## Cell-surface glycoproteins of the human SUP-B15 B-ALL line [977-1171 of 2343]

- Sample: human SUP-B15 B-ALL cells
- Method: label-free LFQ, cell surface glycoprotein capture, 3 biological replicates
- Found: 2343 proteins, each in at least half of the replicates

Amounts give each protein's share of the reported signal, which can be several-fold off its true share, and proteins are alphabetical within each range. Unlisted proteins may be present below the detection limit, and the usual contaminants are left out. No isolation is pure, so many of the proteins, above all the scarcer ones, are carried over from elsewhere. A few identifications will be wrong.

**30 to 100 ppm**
ATP-binding cassette sub-family F member 1 (ABCF1) [Q8NE71]: annotated in: cytoplasm and nucleus; Lysophosphatidylserine lipase ABHD12 (ABHD12) [Q8N2K0]: annotated in: endoplasmic reticulum; Complex I assembly factor ACAD9, mitochondrial (ACAD9) [Q9H845]: annotated in: mitochondrion; Fatty acid CoA ligase Acsl3 (ACSL3) [O95573]: annotated in: mitochondrion and peroxisome; Actin-related protein 3 (ACTR3) [P61158]: annotated in: cytoplasm and cytoskeleton; Disintegrin and metalloproteinase domain-containing protein 9 (ADAM9) [Q13443]: annotated in: cell membrane and secreted; Double-stranded RNA-specific adenosine deaminase (ADAR) [P55265]: annotated in: cytoplasm and nucleus; Adenosylhomocysteinase (AHCY) [P23526]: annotated in: cytoplasm and melanosome; A-kinase anchor protein 8-like (AKAP8L) [Q9ULX6]: annotated in: nucleus and pml body; AP-3 complex subunit beta-1 (AP3B1) [O00203]: annotated in: cytoplasmic vesicle and clathrin-coated vesicle membrane; AP-3 complex subunit delta-1 (AP3D1) [O14617]: annotated in: cytoplasm and Golgi; ADP-ribosylation factor 4 (ARF4) [P18085]: annotated in: Golgi and membrane; Plasma membrane calcium-transporting ATPase 1 (ATP2B1) [P20020]: annotated in: cell membrane and basolateral cell membrane; V-type proton ATPase 116 kDa subunit a 2 (ATP6V0A2) [Q9Y487]: annotated in: cell membrane and endosome membrane; Ataxin-2-like protein (ATXN2L) [Q8WWM7]: annotated in: membrane and cytoplasm; Aurora kinase B (AURKB) [Q96GD4]: annotated in: nucleus and chromosome; Galactosylgalactosylxylosylprotein 3-beta-glucuronosyltransferase 3 (B3GAT3) [O94766]: annotated in: Golgi; Bromodomain adjacent to zinc finger domain protein 1A (BAZ1A) [Q9NRL2]: annotated in: nucleus.
Mitochondrial chaperone BCS1 (BCS1L) [Q9Y276]: annotated in: mitochondrion; Tyrosine-protein kinase BTK (BTK) [Q06187]: annotated in: cytoplasm and cell membrane; Chromobox protein homolog 5 (CBX5) [P45973]: annotated in: nucleus and chromosome; Cerebral cavernous malformations 2 protein (CCM2) [Q9BSQ5]: annotated in: cytoplasm; Natural killer cell receptor 2B4 (CD244) [Q9BZW8]: annotated in: membrane and cell membrane; CD9 antigen (CD9) [P21926]: annotated in: cell membrane and membrane; Complement component C1q receptor (CD93) [Q9NPY3]: annotated in: cell membrane; Cell division control protein 42 homolog (CDC42) [P60953]: annotated in: cell membrane and cytoplasm; Cadherin-2 (CDH2) [P19022]: annotated in: cell membrane and sarcolemma; Chromosome alignment-maintaining phosphoprotein 1 (CHAMP1) [Q96JM3]: annotated in: nucleus and chromosome; Lipid scramblase CLPTM1L (CLPTM1L) [Q96KA5]: annotated in: endoplasmic reticulum; ATP-dependent clpX-like chaperone, mitochondrial (CLPX) [O76031]: annotated in: mitochondrion; Procollagen galactosyltransferase 1 (COLGALT1) [Q8NBJ5]: annotated in: endoplasmic reticulum; Catechol O-methyltransferase (COMT) [P21964]: annotated in: cytoplasm and cell membrane; Copine-3 (CPNE3) [O75131]: annotated in: nucleus and cytoplasm; Citrate synthase, mitochondrial (CS) [O75390]: annotated in: mitochondrion; Cysteine and glycine-rich protein 1 (CSRP1) [P21291]: annotated in: nucleus; Cathepsin D (CTSD) [P07339]: annotated in: lysosome and melanosome.
Cytochrome b5 type B (CYB5B) [O43169]: annotated in: mitochondrion; Deoxycytidine kinase (DCK) [P27707]: annotated in: nucleus; DNA damage-binding protein 1 (DDB1) [Q16531]: annotated in: cytoplasm and nucleus; ATP-dependent RNA helicase DDX19A (DDX19A) [Q9NUU7]: annotated in: cytoplasm and nucleus; Probable ATP-dependent RNA helicase DDX46 (DDX46) [Q7L014]: annotated in: nucleus and cajal body; DENN domain-containing protein 3 (DENND3) [A2RUS2]: annotated in: cytoplasm; ATP-dependent RNA helicase DHX30 (DHX30) [Q7L2E3]: annotated in: cytoplasm and mitochondrion; Protein diaphanous homolog 1 (DIAPH1) [O60610]: annotated in: cell membrane and cell projection; DnaJ homolog subfamily C member 11 (DNAJC11) [Q9NVH1]: annotated in: mitochondrion; Elongation factor 1-beta (EEF1B2) [P24534]; Ephrin-B2 (EFNB2) [P52799]: annotated in: cell membrane and cell junction; Eukaryotic translation initiation factor 3 subunit E (EIF3E) [P60228]: annotated in: cytoplasm and nucleus; Eukaryotic translation initiation factor 4 gamma 1 (EIF4G1) [Q04637]: annotated in: cytoplasm and nucleus; Very long chain fatty acid elongase 5 (ELOVL5) [Q9NYP7]: annotated in: endoplasmic reticulum and cell projection; Ectonucleotide pyrophosphatase/phosphodiesterase family member 1 (ENPP1) [P22413]: annotated in: cell membrane and basolateral cell membrane; Protein 4.1 (EPB41) [P11171]: annotated in: cytoplasm and cytoskeleton; Enhancer of rudimentary homolog (ERH) [P84090]: annotated in: nucleus; Erlin-1 (ERLIN1) [O75477]: annotated in: endoplasmic reticulum.
Suppressyn (ERVH48-1) [M5A8F1]: annotated in: secreted; Electron transfer flavoprotein subunit beta (ETFB) [P38117]: annotated in: mitochondrion; Fatty acid-binding protein 5 (FABP5) [Q01469]: annotated in: cytoplasm and nucleus; FAS-associated factor 2 (FAF2) [Q96CS3]: annotated in: cytoplasm and lipid droplet; Phenylalanine--tRNA ligase beta subunit (FARSB) [Q9NSD9]: annotated in: cytoplasm; RNA 2'-O-methyltransferase FBLL1 (FBLL1) [A6NHQ2]: annotated in: nucleus and nucleolus; Peptidyl-prolyl cis-trans isomerase FKBP2 (FKBP2) [P26885]: annotated in: endoplasmic reticulum; Far upstream element-binding protein 1 (FUBP1) [Q96AE4]: annotated in: nucleus; Tyrosine-protein kinase Fyn (FYN) [P06241]: annotated in: cytoplasm and nucleus; Ras GTPase-activating protein-binding protein 1 (G3BP1) [Q13283]: annotated in: cytoplasm and cytosol; Glutaminase kidney isoform, mitochondrial (GLS) [O94925]: annotated in: mitochondrion and cytoplasm; Guanine nucleotide-binding protein subunit alpha-15 (GNA15) [P30679]; Guanine nucleotide-binding protein G(I)/G(S)/G(O) subunit gamma-5 (GNG5) [P63218]: annotated in: cell membrane; Glutathione peroxidase 7 (GPX7) [Q96SL4]: annotated in: secreted; Histone H2B type 2-E (H2BC21/H2BC3/H2BC17/…) [Q16778]: annotated in: nucleus and chromosome; Beta-hexosaminidase subunit beta (HEXB) [P07686]: annotated in: lysosome and cytoplasmic vesicle; HLA class II histocompatibility antigen, DM beta chain (HLA-DMB) [P28068]: annotated in: late endosome membrane and lysosome; Heme oxygenase 2 (HMOX2) [P30519]: annotated in: microsome membrane and endoplasmic reticulum.
Heterogeneous nuclear ribonucleoprotein H3 (HNRNPH3) [P31942]: annotated in: nucleus; 3-hydroxyacyl-CoA dehydrogenase type-2 (HSD17B10) [Q99714]: annotated in: mitochondrion; Estradiol 17-beta-dehydrogenase 11 (HSD17B11) [Q8NBQ5]: annotated in: endoplasmic reticulum and lipid droplet; Isoleucine--tRNA ligase, mitochondrial (IARS2) [Q9NSE4]: annotated in: mitochondrion; Interleukin-21 receptor (IL21R) [Q9HBE5]: annotated in: membrane; Importin-7 (IPO7) [O95373]: annotated in: cytoplasm and nucleus; T-cell immunomodulatory protein (ITFG1) [Q8TB96]: annotated in: secreted and membrane; Integrin alpha-8 (ITGA8) [P53708]: annotated in: membrane and cell membrane; Potassium voltage-gated channel subfamily KQT member 5 (KCNQ5) [Q9NR82]: annotated in: cell membrane; Kinase D-interacting substrate of 220 kDa (KIDINS220) [Q9ULH0]: annotated in: membrane and late endosome; Importin subunit alpha-1 (KPNA2) [P52292]: annotated in: cytoplasm and nucleus; Lysosome-associated membrane glycoprotein 2 (LAMP2) [P13473]: annotated in: lysosome and endosome membrane; La-related protein 1 (LARP1) [Q6PKG0]: annotated in: cytoplasm and cytoplasmic granule; Low-density lipoprotein receptor (LDLR) [P01130]: annotated in: cell membrane and membrane; Volume-regulated anion channel subunit LRRC8B (LRRC8B) [Q6P9F7]: annotated in: cell membrane and endoplasmic reticulum; Leucine-rich repeat flightless-interacting protein 1 (LRRFIP1) [Q32MZ4]: annotated in: nucleus and cytoplasm; Microtubule-actin cross-linking factor 1, isoforms 1/2/3/4/5 (MACF1) [Q9UPN3]: annotated in: cytoplasm and cytoskeleton; m-AAA protease-interacting protein 1, mitochondrial (MAIP1) [Q8WWC4]: annotated in: mitochondrion.
Endoplasmic reticulum mannosyl-oligosaccharide 1,2-alpha-mannosidase (MAN1B1) [Q9UKM7]: annotated in: endoplasmic reticulum; Microtubule-associated protein 4 (MAP4) [P27816]: annotated in: cytoplasm and cytoskeleton; Microtubule-associated protein RP/EB family member 2 (MAPRE2) [Q15555]: annotated in: cytoplasm and cytoskeleton; MARCKS-related protein (MARCKSL1) [P49006]: annotated in: cytoplasm and cytoskeleton; MAP/microtubule affinity-regulating kinase 3 (MARK3) [P27448]: annotated in: cell membrane and cell projection; DNA replication licensing factor MCM2 (MCM2) [P49736]: annotated in: nucleus and chromosome; Alpha-1,3-mannosyl-glycoprotein 2-beta-N-acetylglucosaminyltransferase (MGAT1) [P26572]: annotated in: Golgi and cytoplasm; Malectin (MLEC) [Q14165]: annotated in: endoplasmic reticulum; DNA mismatch repair protein Msh6 (MSH6) [P52701]: annotated in: nucleus and chromosome; Myeloid-associated differentiation marker (MYADM) [Q96S97]: annotated in: membrane; Nucleosome assembly protein 1-like 1 (NAP1L1) [P55209]: annotated in: nucleus and melanosome; NADH dehydrogenase [ubiquinone] 1 alpha subcomplex subunit 12 (NDUFA12) [Q9UI09]: annotated in: mitochondrion; NADH dehydrogenase [ubiquinone] 1 alpha subcomplex subunit 5 (NDUFA5) [Q16718]: annotated in: mitochondrion; NADH dehydrogenase [ubiquinone] 1 alpha subcomplex subunit 6 (NDUFA6) [P56556]: annotated in: mitochondrion; Acyl carrier protein, mitochondrial (NDUFAB1) [O14561]: annotated in: mitochondrion; NADH dehydrogenase [ubiquinone] iron-sulfur protein 4, mitochondrial (NDUFS4) [O43181]: annotated in: mitochondrion; NADH dehydrogenase [ubiquinone] flavoprotein 2, mitochondrial (NDUFV2) [P19404]: annotated in: mitochondrion; Peptide-N(4)-(N-acetyl-beta-glucosaminyl)asparagine amidase (NGLY1) [Q96IV0]: annotated in: cytoplasm.
H/ACA ribonucleoprotein complex subunit 2 (NHP2) [Q9NX24]: annotated in: nucleus and nucleolus; Protein NipSnap homolog 2 (NIPSNAP2) [O75323]: annotated in: mitochondrion; Nucleoside diphosphate kinase A (NME1) [P15531]: annotated in: cytoplasm and nucleus; Nucleolar complex protein 2 homolog (NOC2L) [Q9Y3T9]: annotated in: nucleus and nucleoplasm; Nucleolar and coiled-body phosphoprotein 1 (NOLC1) [Q14978]: annotated in: nucleus and nucleolus; H/ACA ribonucleoprotein complex subunit 3 (NOP10) [Q9NPE3]: annotated in: nucleus and nucleolus; Vesicle-fusing ATPase (NSF) [P46459]: annotated in: cytoplasm; Nuclear pore complex protein Nup160 (NUP160) [Q12769]: annotated in: nucleus and nuclear pore complex; Nuclear pore complex protein Nup98-Nup96 (NUP98) [P52948]: annotated in: nucleus and nuclear pore complex; P2Y purinoceptor 11 (P2RY11) [Q96G91]: annotated in: cell membrane; Polyadenylate-binding protein 4 (PABPC4) [Q13310]: annotated in: cytoplasm; Phosphoprotein associated with glycosphingolipid-enriched microdomains 1 (PAG1) [Q9NWQ8]: annotated in: cell membrane; Protocadherin-12 (PCDH12) [Q9NPG4]: annotated in: cell membrane and cell junction; Prenylcysteine oxidase 1 (PCYOX1) [Q9UHG3]: annotated in: lysosome; ATP-dependent 6-phosphofructokinase, muscle type (PFKM) [P08237]: annotated in: cytoplasm; Phosphatidylinositol 4-kinase alpha (PI4KA) [P42356]: annotated in: cytoplasm and cell membrane; GPI-anchor transamidase (PIGK) [Q92643]: annotated in: endoplasmic reticulum; 1-phosphatidylinositol 4,5-bisphosphate phosphodiesterase gamma-2 (PLCG2) [P16885]: annotated in: membrane raft.
Phospholipid phosphatase 1 (PLPP1) [O14494]: annotated in: cell membrane and apical cell membrane; Plexin domain-containing protein 2 (PLXDC2) [Q6UX71]: annotated in: membrane; Pogo transposable element with ZNF domain (POGZ) [Q7Z3K3]: annotated in: nucleus and chromosome; DNA-directed RNA polymerase II subunit RPB1 (POLR2A) [P24928]: annotated in: nucleus and cytoplasm; DNA-directed RNA polymerase II subunit RPB2 (POLR2B) [P30876]: annotated in: nucleus; Inorganic pyrophosphatase (PPA1) [Q15181]: annotated in: cytoplasm; Peptidyl-prolyl cis-trans isomerase G (PPIG) [Q13427]: annotated in: nucleus; Peroxiredoxin-2 (PRDX2) [P32119]: annotated in: cytoplasm; 5'-AMP-activated protein kinase catalytic subunit alpha-1 (PRKAA1) [Q13131]: annotated in: cytoplasm and nucleus; Protein arginine N-methyltransferase 5 (PRMT5) [O14744]: annotated in: cytoplasm and nucleus; 26S proteasome regulatory subunit 4 (PSMC1) [P62191]: annotated in: cytoplasm and nucleus; 26S proteasome regulatory subunit 10B (PSMC6) [P62333]: annotated in: cytoplasm and nucleus; 26S proteasome non-ATPase regulatory subunit 1 (PSMD1) [Q99460]; 26S proteasome non-ATPase regulatory subunit 11 (PSMD11) [O00231]: annotated in: nucleus and cytoplasm; 26S proteasome non-ATPase regulatory subunit 6 (PSMD6) [Q15008]; Tyrosine-protein phosphatase non-receptor type 11 (PTPN11) [Q06124]: annotated in: cytoplasm and nucleus; Pituitary tumor-transforming gene 1 protein-interacting protein (PTTG1IP) [P53801]: annotated in: membrane and cytoplasm; Pyrroline-5-carboxylate reductase 2 (PYCR2) [Q96C36]: annotated in: cytoplasm and mitochondrion.
Ran-specific GTPase-activating protein (RANBP1) [P43487]; Histone-binding protein RBBP7 (RBBP7) [Q16576]: annotated in: nucleus; RNA-binding protein 15 (RBM15) [Q96T37]: annotated in: nucleus and nucleoplasm; CapZ-interacting protein (RCSD1) [Q6JBY9]; RELT-like protein 1 (RELL1) [Q8IUW5]: annotated in: cell membrane; Replication factor C subunit 3 (RFC3) [P40938]: annotated in: nucleus; Large ribosomal subunit protein uL23 (RPL23A) [P62750]: annotated in: cytoplasm and nucleus; Large ribosomal subunit protein eL30 (RPL30) [P62888]: annotated in: cytoplasm; Large ribosomal subunit protein eL31 (RPL31) [P62899]: annotated in: cytoplasm; Large ribosomal subunit protein uL29 (RPL35) [P42766]: annotated in: cytoplasm; Ribosomal protein uL30-like (RPL7L1) [Q6DKI1]; Ras-related protein R-Ras2 (RRAS2) [P62070]: annotated in: cell membrane and Golgi; Reticulon-3 (RTN3) [O95197]: annotated in: endoplasmic reticulum and Golgi; Secretory carrier-associated membrane protein 1 (SCAMP1) [O15126]: annotated in: Golgi and recycling endosome membrane; Stromal cell-derived factor 2 (SDF2) [Q99470]: annotated in: secreted; Stromal cell-derived factor 2-like protein 1 (SDF2L1) [Q9HCN8]: annotated in: endoplasmic reticulum; Protein transport protein Sec16A (SEC16A) [O15027]: annotated in: endoplasmic reticulum and Golgi; Protein sel-1 homolog 1 (SEL1L) [Q9UBV2]: annotated in: endoplasmic reticulum.
L-selectin (SELL) [P14151]: annotated in: cell membrane; Serine incorporator 5 (SERINC5) [Q86VE9]: annotated in: cell membrane and cytoplasm; Splicing factor 3A subunit 2 (SF3A2) [Q15428]: annotated in: nucleus; Splicing factor 3B subunit 6 (SF3B6) [Q9Y3B4]: annotated in: nucleus; Mitochondrial carnitine/acylcarnitine carrier protein (SLC25A20) [O43772]: annotated in: mitochondrion; Electrogenic sodium bicarbonate cotransporter 1 (SLC4A4) [Q9Y6R1]: annotated in: basolateral cell membrane and cell membrane; SWI/SNF complex subunit SMARCC2 (SMARCC2) [Q8TAQ2]: annotated in: nucleus; U1 small nuclear ribonucleoprotein A (SNRPA) [P09012]: annotated in: nucleus; U2 small nuclear ribonucleoprotein A' (SNRPA1) [P09661]: annotated in: nucleus; Small nuclear ribonucleoprotein G (SNRPG/SNRPGP15) [P62308]: annotated in: cytoplasm and cytosol; NHP2-like protein 1 (SNU13) [P55769]: annotated in: nucleus and nucleolus; Sorting nexin-2 (SNX2) [O60749]: annotated in: early endosome membrane and cell projection; Signal peptidase complex subunit 3 (SPCS3) [P61009]: annotated in: endoplasmic reticulum; Splicing regulatory glutamine/lysine-rich protein 1 (SREK1) [Q8WXA9]: annotated in: nucleus; Cohesin subunit SA-2 (STAG2) [Q8N3U4]: annotated in: nucleus and chromosome; Metalloreductase STEAP3 (STEAP3) [Q658P3]: annotated in: endosome membrane; STE20/SPS1-related proline-alanine-rich protein kinase (STK39) [Q9UEW8]: annotated in: cytoplasm and nucleus; Spermatid perinuclear RNA-binding protein (STRBP) [Q96SI9]: annotated in: cytoplasm.
Syntaxin-4 (STX4) [Q12846]: annotated in: cell membrane and cell projection; Synaptophysin-like protein 1 (SYPL1) [Q16563]: annotated in: cytoplasmic vesicle membrane and melanosome; Serine/threonine-protein kinase TAO2 (TAOK2) [Q9UL54]: annotated in: cytoplasmic vesicle membrane and cytoplasm; TAR DNA-binding protein 43 (TARDBP) [Q13148]: annotated in: nucleus and cytoplasm; Mitochondrial import inner membrane translocase subunit TIM50 (TIMM50) [Q3ZCQ8]: annotated in: mitochondrion and nucleus; Transketolase (TKT) [P29401]; Thioredoxin-related transmembrane protein 4 (TMX4) [Q9H1E5]: annotated in: nucleus and endoplasmic reticulum; Tumor necrosis factor receptor superfamily member 8 (TNFRSF8) [P28908]: annotated in: cell membrane and cytoplasm; Transportin-3 (TNPO3) [Q9Y5L0]: annotated in: nucleus and cytoplasm; Mitochondrial import receptor subunit TOM40 homolog (TOMM40) [O96008]: annotated in: mitochondrion; E3 ubiquitin/ISG15 ligase TRIM25 (TRIM25) [Q14258]: annotated in: cytoplasm and stress granule; Splicing factor U2AF 35 kDa subunit (U2AF1) [Q01081]: annotated in: nucleus; Nucleolar transcription factor 1 (UBTF) [P17480]: annotated in: nucleus and nucleolus; Tyrosine--tRNA ligase, cytoplasmic (YARS1) [P54577]: annotated in: cytoplasm and nucleus; Zinc finger CCCH domain-containing protein 11A (ZC3H11A) [O75152]: annotated in: nucleus.